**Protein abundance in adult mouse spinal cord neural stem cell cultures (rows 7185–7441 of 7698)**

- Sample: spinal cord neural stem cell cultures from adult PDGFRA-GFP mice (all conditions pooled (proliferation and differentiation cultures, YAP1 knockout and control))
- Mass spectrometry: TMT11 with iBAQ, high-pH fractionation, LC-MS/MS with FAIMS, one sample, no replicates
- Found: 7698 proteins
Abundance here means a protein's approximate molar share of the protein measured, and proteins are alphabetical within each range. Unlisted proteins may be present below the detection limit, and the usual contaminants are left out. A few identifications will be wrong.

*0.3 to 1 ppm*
Agmo (Alkylglycerol monooxygenase) [Q8BS35]; Ago3 (Protein argonaute-3) [Q8CJF9]; Ajuba (LIM domain-containing protein ajuba) [Q91XC0]; Amd1/Amd2 (S-adenosylmethionine decarboxylase proenzyme 1) [P0DMN7]; Ankrd11 (Ankyrin repeat domain-containing protein 11) [E9Q4F7]; Ankrd13c (Ankyrin repeat domain-containing protein 13C) [Q3UX43]; Anks1a (Ankyrin repeat and SAM domain-containing protein 1A) [P59672]; Aste1 (Single-strand DNA endonuclease ASTE1) [Q8BIR2]; Atg2a (Autophagy-related protein 2 homolog A) [Q6P4T0]; Atr (Serine/threonine-protein kinase ATR) [Q9JKK8]; Atrip (ATR-interacting protein) [Q8BMG1]; Bcor (BCL-6 corepressor) [Q8CGN4]; Bend3 (BEN domain-containing protein 3) [Q6PAL0]; Bicra (BRD4-interacting chromatin-remodeling complex-associated protein) [F8VPZ9]; Bicral (BRD4-interacting chromatin-remodeling complex-associated protein-like) [Q8CHH5]; Blm (RecQ-like DNA helicase BLM) [O88700]; Brip1 (Fanconi anemia group J protein homolog) [Q5SXJ3]; Casp9 (Caspase-9) [Q8C3Q9]; Ccn1 (CCN family member 1) [P18406]; Ccpg1 (Cell cycle progression protein 1) [Q640L3]; Cdh11 (Cadherin-11) [P55288]; Cep85 (Centrosomal protein of 85 kDa) [Q8BMK0]; Chd1l (Chromodomain-helicase-DNA-binding protein 1-like) [Q9CXF7]; Clip4 (CAP-Gly domain-containing linker protein 4) [Q8CI96]; Clspn (Claspin) [Q80YR7]; Cop1 (E3 ubiquitin-protein ligase COP1) [Q9R1A8]; Dcc (Netrin receptor DCC) [P70211]; Dna2 (DNA replication ATP-dependent helicase/nuclease DNA2) [Q6ZQJ5]; Dnaaf2 (Protein kintoun) [Q8BPI1].
Dusp11 (RNA/RNP complex-1-interacting phosphatase) [Q6NXK5]; Dync2i2 (Cytoplasmic dynein 2 intermediate chain 2) [Q5U4F6]; Epc2 (Enhancer of polycomb homolog 2) [Q8C0I4]; Epha4 (Ephrin type-A receptor 4) [Q03137]; Ephb1 (Ephrin type-B receptor 1) [Q8CBF3]; Faap100 (Fanconi anemia core complex-associated protein 100) [A2ACJ2]; Farp2 (FERM, ARHGEF and pleckstrin domain-containing protein 2) [Q91VS8]; Fgfr1 (Fibroblast growth factor receptor 1) [P16092]; Foxn3 (Forkhead box protein N3) [Q499D0]; Gas2l3 (GAS2-like protein 3) [Q3UWW6]; Gbp6 (Guanylate-binding protein 6) [A0A0G2JDV3]; Gm7694 (Predicted gene 7694) [J3QNH8]; Gse1 (Genetic suppressor element 1) [Q3U3C9]; Helz (Probable helicase with zinc finger domain) [Q6DFV5]; Hook2 (Protein Hook homolog 2) [Q7TMK6]; Hus1 (Checkpoint protein HUS1) [Q8BQY8]; Ift88 (Intraflagellar transport protein 88 homolog) [Q61371]; Igf1r (Insulin-like growth factor 1 receptor) [Q60751]; Ino80 (Chromatin-remodeling ATPase INO80) [Q6ZPV2]; Inpp5b (Type II inositol 1,4,5-trisphosphate 5-phosphatase) [Q8K337]; Ints6 (Integrator complex subunit 6) [Q6PCM2]; Itga1 (Integrin alpha-1) [Q3V3R4]; Itsn2 (Intersectin-2) [Q9Z0R6]; Kcnd3 (A-type voltage-gated potassium channel KCND3) [Q9Z0V1]; Khk (Ketohexokinase) [P97328]; Kiaa2013 (Uncharacterized protein KIAA2013) [Q91X21]; Kif18a (Kinesin-like protein KIF18A) [Q91WD7]; Lifr (Leukemia inhibitory factor receptor) [P42703]; Mcc (Mutated in colorectal cancers) [G3UW40].
Mcm10 (Protein MCM10 homolog) [Q0VBD2]; Mdga1 (MAM domain-containing glycosylphosphatidylinositol anchor protein 1) [Q0PMG2]; Med25 (Mediator of RNA polymerase II transcription subunit 25) [Q8VCB2]; Megf10 (Multiple epidermal growth factor-like domains protein 10) [Q6DIB5]; Mib2 (E3 ubiquitin-protein ligase MIB2) [Q8R516]; Mrtfa (Myocardin-related transcription factor A) [Q8K4J6]; Mylk (Myosin light chain kinase, smooth muscle) [Q6PDN3]; Narf (Nuclear prelamin A recognition factor) [Q9CYQ7]; Ncoa6 (Nuclear receptor coactivator 6) [Q9JL19]; Nf2 (Merlin) [P46662]; Nfatc1 (Nuclear factor of activated T-cells, cytoplasmic 1) [O88942]; Nlgn4l (Neuroligin 4-like) [B0F2B4]; Nr2c1 (Nuclear receptor subfamily 2 group C member 1) [Q505F1]; Nt5dc1 (5'-nucleotidase domain-containing protein 1) [Q8C5P5]; Opcml (Opioid binding protein/cell adhesion molecule-like) [G5E8G3]; Otud5 (OTU domain-containing protein 5) [Q3U2S4]; P2rx4 (P2X purinoceptor 4) [Q9JJX6]; Pan2 (PAN2-PAN3 deadenylation complex catalytic subunit Pan2) [Q8BGF7]; Pcdh19 (Protocadherin-19) [Q80TF3]; Pcdh7 (Protocadherin 7) [A2RS43]; Per1 (Period circadian protein homolog 1) [O35973]; Phc1 (Polyhomeotic-like protein 1) [Q64028]; Phlpp2 (PH domain leucine-rich repeat-containing protein phosphatase 2) [Q8BXA7]; Polk (DNA polymerase kappa) [Q9QUG2]; Pou2f1 (POU domain, class 2, transcription factor 1) [P25425]; Prkaa2 (5'-AMP-activated protein kinase catalytic subunit alpha-2) [Q8BRK8]; Prpf40b (Pre-mRNA-processing factor 40 homolog B) [Q80W14]; Prr12 (Proline-rich protein 12) [E9PYL2]; Prr18 (Proline-rich protein 18) [Q6PAN7].
Prune2 (Protein prune homolog 2) [Q52KR3]; Ptpdc1 (Protein tyrosine phosphatase domain-containing protein 1) [Q6NZK8]; Ptpn4 (Tyrosine-protein phosphatase non-receptor type 4) [Q9WU22]; Pwwp2a (PWWP domain-containing protein 2A) [Q69Z61]; Q3TEI4 (Uncharacterized protein C15orf39 homolog); Rb1cc1 (RB1-inducible coiled-coil protein 1) [Q9ESK9]; Retreg3 (Reticulophagy regulator 3) [Q9CQV4]; Rfx7 (DNA-binding protein RFX7) [F8VPJ6]; Rnf149 (E3 ubiquitin-protein ligase RNF149) [Q3U2C5]; Rnf34 (E3 ubiquitin-protein ligase RNF34) [Q99KR6]; Rpap2 (Putative RNA polymerase II subunit B1 CTD phosphatase Rpap2) [Q8VC34]; Rps6kc1 (Ribosomal protein S6 kinase delta-1) [Q8BLK9]; Rpusd4 (Pseudouridylate synthase RPUSD4, mitochondrial) [Q9CWX4]; Rsf1 (Remodeling and spacing factor 1) [E9PWW9]; Rubcn (Run domain Beclin-1-interacting and cysteine-rich domain-containing protein) [Q80U62]; Sbno2 (Protein strawberry notch homolog 2) [Q7TNB8]; Sdk2 (Protein sidekick-2) [Q6V4S5]; Setd5 (Histone-lysine N-methyltransferase SETD5) [Q5XJV7]; Sfxn2 (Sideroflexin-2) [Q925N2]; Sh3rf1 (E3 ubiquitin-protein ligase SH3RF1) [Q69ZI1]; Sin3b (Paired amphipathic helix protein Sin3b) [Q62141]; Slc12a7 (Solute carrier family 12 member 7) [Q9WVL3]; Snx19 (Sorting nexin-19) [Q6P4T1]; Spata6 (Spermatogenesis-associated protein 6) [Q3U6K5]; Ssc5d (Soluble scavenger receptor cysteine-rich domain-containing protein SSC5D) [Q8BV57]; Ssh2 (Protein phosphatase Slingshot homolog 2) [Q5SW75]; Ssx2ip (Afadin- and alpha-actinin-binding protein) [Q8VC66]; Stag3 (Cohesin subunit SA-3) [O70576]; Taf1 (Transcription initiation factor TFIID subunit 1) [Q80UV9].
Taf3 (Transcription initiation factor TFIID subunit 3) [Q5HZG4]; Tbc1d7 (TBC1 domain family member 7) [Q9D0K0]; Tfb2m (Dimethyladenosine transferase 2, mitochondrial) [Q3TL26]; Tmem132a (Transmembrane protein 132A) [Q922P8]; Trim42 (Tripartite motif-containing protein 42) [Q9D2H5]; Trmt11 (tRNA (guanine(10)-N(2))-methyltransferase TRMT11) [Q9CWH5]; Ubn1 (Ubinuclein-1) [Q4G0F8]; Unkl (Putative E3 ubiquitin-protein ligase UNKL) [Q5FWH2]; Usp37 (Ubiquitin carboxyl-terminal hydrolase 37) [Q8C0R0]; Wdr41 (WD repeat-containing protein 41) [Q3UDP0]; Xpc (DNA repair protein complementing XP-C cells homolog) [P51612]; Xrcc3 (DNA repair protein XRCC3) [Q9CXE6]; Zbtb17 (Zinc finger and BTB domain-containing protein 17) [Q60821]; Zc3h7a (Zinc finger CCCH type containing 7 A) [E9PWW6]; Zdhhc4 (Palmitoyltransferase ZDHHC4) [Q9D6H5]; Zfp1006 (Zinc finger protein 1006) [A0A087WRJ1]; Zfp217 (Zinc finger protein 217) [Q3U0X6]; Zfp267 (Zinc finger protein 267) [A0A0G2JEM5]; Zfp397 (Zinc finger protein 397) [Q7TNK4]; Zfp617 (Zfp617 protein) [Q91WM0]; Zfp644 (Zinc finger protein 644) [E9QA22]; Zfp748 (Zinc finger protein 748) [Q7TPL6]; Zfp948 (Zinc finger protein 948) [Q6DFU8]; Zmym1 (Zinc finger, MYM domain containing 1) [Q3TJB1]; Znf281 (Zinc finger protein 281) [Q99LI5]; Znf507 (Zinc finger protein 507) [Q6ZPY5]; Znf574 (Zinc finger protein 574) [Q8BY46]; Znf768 (Zinc finger protein 768) [Q8R0T2]; Zscan25 (Zinc finger and SCAN domain containing 25) [B2RX31].

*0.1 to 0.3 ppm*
Adgrb2 (Adhesion G protein-coupled receptor B2) [Q8CGM1]; Akap11 (A kinase anchor protein 11) [E9Q777]; Aldh1a7 (Aldehyde dehydrogenase, cytosolic 1) [O35945]; Ap3b2 (AP-3 complex subunit beta-2) [Q9JME5]; Ap4e1 (AP-4 complex subunit epsilon-1) [Q80V94]; Apbb2 (Amyloid beta precursor protein binding family B member 2) [Q9DBR4]; Atn1 (Atrophin-1) [O35126]; Atrnl1 (Attractin-like protein 1) [Q6A051]; Baz1a (Bromodomain adjacent to zinc finger domain protein 1A) [O88379]; Bcam (Basal cell adhesion molecule) [Q9R069]; C2cd5 (C2 domain-containing protein 5) [Q7TPS5]; Ccdc61 (Centrosomal protein CCDC61) [Q3UJV1]; Chpf (Chondroitin sulfate synthase 2) [Q6IQX7]; Cmtr2 (Cap-specific mRNA (nucleoside-2'-O-)-methyltransferase 2) [Q8BWQ4]; Cx3cl1 (Fractalkine) [O35188]; Cyp46a1 (Cholesterol 24-hydroxylase) [Q9WVK8]; Dcaf4 (DDB1- and CUL4-associated factor 4) [A0A1Y7VNZ0]; Dcun1d2 (DCN1-like protein 2) [Q8BZJ7]; Dennd1b (DENN domain-containing protein 1B) [Q3U1T9]; Depdc5 (GATOR1 complex protein DEPDC5) [P61460]; Dgkq (Diacylglycerol kinase theta) [Q6P5E8]; Dhx34 (Probable ATP-dependent RNA helicase DHX34) [Q9DBV3]; Dock4 (Dedicator of cytokinesis protein 4) [P59764]; Dpysl4 (Dihydropyrimidinase-related protein 4) [O35098]; Evc2 (Limbin) [Q8K1G2]; Exo1 (Exonuclease 1) [Q9QZ11]; Fam111a (Serine protease FAM111A) [Q9D2L9]; Fbn2 (Fibrillin-2) [Q61555].
Gne (Bifunctional UDP-N-acetylglucosamine 2-epimerase/N-acetylmannosamine kinase) [Q91WG8]; Gria4 (Glutamate receptor 4) [Q9Z2W8]; Grk6 (G protein-coupled receptor kinase 6) [O70293]; Ice1 (Little elongation complex subunit 1) [E9Q286]; Ift74 (Intraflagellar transport protein 74 homolog) [Q8BKE9]; Igtp/Irgm2 (Immunity-related GTPase family M protein 3) [Q9DCE9]; Ino80d (INO80 complex subunit D) [Q66JY2]; Inpp4a (Inositol polyphosphate-4-phosphatase type I A) [Q9EPW0]; Kcmf1 (E3 ubiquitin-protein ligase KCMF1) [Q80UY2]; Kiaa1549 (UPF0606 protein KIAA1549) [Q68FD9]; Kifc3 (Kinesin-like protein KIFC3) [O35231]; L3mbtl3 (Lethal(3)malignant brain tumor-like protein 3) [Q8BLB7]; Limk1 (LIM domain kinase 1) [P53668]; Lrrc41 (Leucine-rich repeat-containing protein 41) [Q8K1C9]; Lrrk2 (Leucine-rich repeat serine/threonine-protein kinase 2) [Q5S006]; Ltbp4 (Latent-transforming growth factor beta-binding protein 4) [Q8K4G1]; Lyst (Lysosomal-trafficking regulator) [P97412]; Mark4 (MAP/microtubule affinity-regulating kinase 4) [Q8CIP4]; Mastl (Serine/threonine-protein kinase greatwall) [Q8C0P0]; Mcoln1 (Mucolipin-1) [Q99J21]; Megf9 (Multiple epidermal growth factor-like domains protein 9) [Q8BH27]; Mgrn1 (E3 ubiquitin-protein ligase MGRN1) [Q9D074]; Mrpl55 (Large ribosomal subunit protein mL55) [Q9CZ83]; Mrs2 (Magnesium transporter MRS2 homolog, mitochondrial) [Q5NCE8]; Msl2 (E3 ubiquitin-protein ligase MSL2) [Q69ZF8]; Mterf1a/Mterf1b (Transcription termination factor 1a, mitochondrial) [Q8CHZ9]; Mybpc1 (Myosin-binding protein C, slow-type) [A0A571BEN1]; Nfrkb (Nuclear factor related to kappa-B-binding protein) [Q6PIJ4].
Nrde2 (Nuclear exosome regulator NRDE2) [Q80XC6]; Pcdh9 (Protocadherin 9) [F8VPK8]; Pigb (GPI alpha-1,2-mannosyltransferase 3) [Q9JJQ0]; Pkmyt1 (Membrane-associated tyrosine- and threonine-specific cdc2-inhibitory kinase) [Q9ESG9]; Plcb4 (Phosphoinositide phospholipase C) [Q91UZ1]; Plce1 (1-phosphatidylinositol 4,5-bisphosphate phosphodiesterase epsilon-1) [Q8K4S1]; Pltp (Phospholipid transfer protein) [P55065]; Ppp4r4 (Serine/threonine-protein phosphatase 4 regulatory subunit 4) [Q8C0Y0]; Prr14l (Proline rich 14-like) [E9Q7C4]; Psd3 (PH and SEC7 domain-containing protein 3) [Q2PFD7]; Ptpn14 (Tyrosine-protein phosphatase non-receptor type 14) [Q62130]; Rbl2 (Retinoblastoma-like protein 2) [Q64700]; Rexo1 (RNA exonuclease 1 homolog) [Q7TT28]; Rgs3 (Regulator of G-protein signaling 3) [Q9DC04]; Rnf10 (E3 ubiquitin-protein ligase RNF10) [Q3UIW5]; Robo1 (Roundabout homolog 1) [O89026]; Rpusd2 (Pseudouridylate synthase RPUSD2) [Q149F1]; Rtn3 (Reticulon-3) [Q9ES97]; Sars2 (Serine--tRNA ligase, mitochondrial) [Q9JJL8]; Scml2 (Scm polycomb group protein like 2) [B1AVB3]; Scml4 (Sex comb on midleg-like protein 4) [Q80VG1]; Sema4c (Semaphorin-4C) [Q64151]; Septin6 (Septin-6) [Q9R1T4]; Serinc3 (Serine incorporator 3) [Q9QZI9]; Setd1b (Histone-lysine N-methyltransferase SETD1B) [Q8CFT2]; Sh3pxd2a (SH3 and PX domain-containing protein 2A) [O89032]; Shc3 (SHC-transforming protein 3) [Q61120]; Slx4 (Structure-specific endonuclease subunit SLX4) [Q6P1D7].
Smg6 (Telomerase-binding protein EST1A) [P61406]; Snph (Syntaphilin) [Q80U23]; Snrk (SNF-related serine/threonine-protein kinase) [Q8VDU5]; Snx29 (Sorting nexin-29) [Q9D3S3]; Sos2 (Son of sevenless homolog 2) [Q02384]; Tecpr1 (Tectonin beta-propeller repeat-containing protein 1) [Q80VP0]; Tor1a (Torsin-1A) [Q9ER39]; Trmo (tRNA (adenine(37)-N6)-methyltransferase) [Q562D6]; Ttc14 (Tetratricopeptide repeat protein 14) [Q9CSP9]; Tubgcp5 (Gamma-tubulin complex component 5) [Q8BKN5]; Ubn2 (Ubinuclein-2) [Q80WC1]; Usp1 (Ubiquitin carboxyl-terminal hydrolase 1) [Q8BJQ2]; Vgll4 (Transcription cofactor vestigial-like protein 4) [Q80V24]; Vps13a (Intermembrane lipid transfer protein VPS13A) [Q5H8C4]; Xrn1 (5'-3' exoribonuclease 1) [P97789]; Yipf6 (Protein YIPF6) [Q8BR70]; Zfc3h1 (Zinc finger, C3H1-type containing) [B2RT41]; Zfp384 (Zinc finger protein 384) [E9Q1A5]; Zfp449 (Zinc finger protein 449) [Q8CB76]; Zfp763 (Zinc finger protein 763) [Q8BIC7]; Zkscan1 (Zinc finger protein with KRAB and SCAN domains 1) [Q8BGS3]; Zkscan8 (Zinc finger protein with KRAB and SCAN domains 8) [Q8BSL0]; Znf250 (Zinc finger protein 250) [Q7TNU6]; Znf277 (Zinc finger protein 277) [E9Q6D6]; Znf316 (Zinc finger protein 316) [Q6PGE4]; Znf512b [Q6PHP4]; Znf516 (Zinc finger protein 516) [Q7TSH3]; Zscan26 (Zinc finger and SCAN domain-containing protein 26) [Q5RJ54].